# Mus musculus Sodium/glucose cotransporter 1 (Slc5a1)

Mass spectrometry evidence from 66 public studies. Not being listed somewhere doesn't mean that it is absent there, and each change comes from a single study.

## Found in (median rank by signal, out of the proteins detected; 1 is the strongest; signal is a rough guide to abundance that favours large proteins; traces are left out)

- feces (Mus musculus with microbial community): #63 of 170 (1 study)
- feces (microbial community with Mus musculus): #150 of 750 (1 study)
- jejunum: #420 of 4500 (4 studies, 200 to 580)
- ileum: #520 of 6100 (1 study)
- small intestine: #500 of 5200 (3 studies, 440 to 1800)
- intestinal villus: #230 of 1000 (1 study)
- small intestine epithelium: #480 of 4200 (2 studies, 180 to 790)
- feces: #260 of 990 (1 study)
- intestine: #660 of 6000 (4 studies, 300 to 990)
- intestinal juice: #200 of 360 (1 study)
- intestinal organoids: #930 of 4400 (2 studies, 580 to 1300)
- urine: #550 of 1300 (2 studies, 350 to 750)
- intestinal crypt (Paneth cell-enriched): #520 of 1000 (1 study)
- intestinal epithelial cells: #1600 of 7300 (1 study)
- kidney: #1400 of 5100 (23 studies, middle half 950 to 1600)
- kidney tubules: #2000 of 6100 (2 studies, 1500 to 2500)
- kidney cortex: #1000 of 1700 (1 study)
- glomerulus: #1900 of 4200 (3 studies, 770 to 4100)
- distal colon: #2500 of 6000 (1 study)
- colon epithelial cells: #3100 of 7300 (2 studies, 2400 to 3800)
- colon epithelium (Mus musculus with Citrobacter rodentium): #3000 of 6300 (1 study)
- large intestine: #3400 of 7300 (1 study)
- paw skin: #3500 of 6900 (2 studies, 3400 to 3500)
- proximal colon: #3600 of 5900 (1 study)
- stomach: #5000 of 8000 (2 studies, 4800 to 5100)
- colon: #5500 of 9400 (2 studies, 4300 to 6600)
- glomeruli: #5600 of 9700 (1 study)

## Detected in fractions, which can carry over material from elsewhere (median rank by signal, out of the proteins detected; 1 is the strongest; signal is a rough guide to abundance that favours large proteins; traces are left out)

- intestine, integral membranes: #68 of 1900 (1 study)
- intestinal organoids, mitochondria: #220 of 2700 (1 study)
- kidney, integral membranes: #240 of 1700 (1 study)
- embryonic stem cells, cell surface: #210 of 1000 (1 study)
- kidney, extracted fraction: #650 of 2300 (1 study)

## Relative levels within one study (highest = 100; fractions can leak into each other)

- kidney 100, brain 9, liver 7
- intestinal villus 100, intestinal crypt (Paneth cell-enriched) 33, intestinal smooth muscle 23
- kidney 100
- kidney 100, liver 11, brain 9
- kidney 100, small intestine 80, large intestine 40

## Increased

- differentiated enterocyte-like state (Wnt inhibition with IWP-2) vs crypt-like state (Wnt stimulation with CHIR99021) — mini-gut organoids grown from mouse Lgr5+ intestinal stem cells in Matrigel — 37-fold (n=3)
- differentiated (Wnt inhibition, IWP-2) vs crypt-like (Wnt stimulation, CHIR99021) — mini-gut organoids grown in Matrigel from mouse Lgr5+ intestinal stem cells — 38-fold (n=3)
- 4 weeks vs 1 week of age — kidney of C57BL/6J mice — 2.3-fold (n=10)
- hepatocyte Tsc1 knockout vs wild type — livers of adult female mice after 24 h fasting — 3.3-fold (n=4)
- hepatocyte-specific Atg7 knockout vs control — cytoplasmic fraction of livers from 3-month-old C57BL/6 mice — 5.4-fold
- hepatocyte Atg7 knockout with p62 S351A vs control — cytoplasmic fraction of livers from 3-month-old C57BL/6 mice — 14-fold
- 14-week-old vs 4-week-old females — paw skin (dermis and epidermis) of C57BL/6J mice — 1.7-fold (n=4)
- imiquimod with vehicle gel vs vehicle gel only — back skin of adult mice — 4.9-fold (n=6)
- dietary restriction vs ad libitum feeding — small intestinal crypts of young mice — 1.9-fold (n=4)

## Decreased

- 4 weeks vs 1 week of age — brain of C57BL/6J mice — 2.8-fold (n=9)
- wild-type C. rodentium-attached cells (6 dpi) vs uninfected — EpCAM+ colonic epithelial cells sorted from distal colon of C57BL/6 mice — 2.7-fold (n=3)
- CRM12 C. rodentium-attached cells (6 dpi) vs uninfected — EpCAM+ colonic epithelial cells sorted from distal colon of C57BL/6 mice — 2-fold (n=3)
- C. rodentium-attached vs non-attached cells, wild-type infection at 6 dpi — EpCAM+ colonic epithelial cells sorted from distal colon of C57BL/6 mice — 1.3-fold (n=3)
- Hpb infection (day 14) vs naive, in mast cell ST2 cKO mice — duodenum of adult MCPT5Cre x ST2f/f mast cell ST2 conditional knockout mice — 2.8-fold (n=4)
- wild-type Citrobacter rodentium infection vs uninfected — intestinal epithelial cells isolated from the colon of mice — 1.4-fold (n=2)
- unilateral ureteral obstruction vs sham operation — kidney of adult mice — 4.2-fold (n=5)
- treated vs untreated — proximal colon of mice — 1.6-fold (n=8)
- zileuton vs vehicle gel, both with imiquimod — back skin of adult mice — 1.9-fold (n=6)
- cligosiban vs vehicle gel, both with imiquimod — back skin of adult mice — 2.2-fold (n=6)
- anti-IL-17RA antibody vs vehicle gel, both with imiquimod — back skin of adult mice — 1.9-fold (n=6)

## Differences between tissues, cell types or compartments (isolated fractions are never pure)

- crypt region (Paneth cell-enriched) vs villi — laser-capture microdissected regions of mouse small intestine — 2.9-fold lower (n=3)
- villi vs crypts, both pair-fed — Mus musculus — 4-fold higher (n=7)
- kidney vs brain — Mus musculus — 12-fold higher (n=2)
- kidney vs brain — Mus musculus — 10-fold higher (n=2)
- Lgr5-high cells vs Lgr5-low cells — Mus musculus — 3.4-fold lower (n=12)
- lung vs kidney — Mus musculus — quantified only in kidney (n=3)
- epithelial cell-enriched fraction vs whole jejunum tissue — Mus musculus — 3-fold higher (n=9)